# ZMO1301 (WavE lipopolysaccharide synthesis), Zymomonas mobilis

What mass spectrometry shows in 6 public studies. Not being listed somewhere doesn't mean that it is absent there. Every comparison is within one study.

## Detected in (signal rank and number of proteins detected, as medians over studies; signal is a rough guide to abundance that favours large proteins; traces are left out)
• cultured cells	rank 960 of 1500 (6 studies, 790 to 1200)

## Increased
• Zymomonas mobilis ZM4 cultures grown anaerobically | 50% hydrolysate vs minimal medium | 1.6× (n=3)
• Zymomonas mobilis ZM4 cultures grown anaerobically | 100% hydrolysate vs minimal medium | 2.2× (n=3)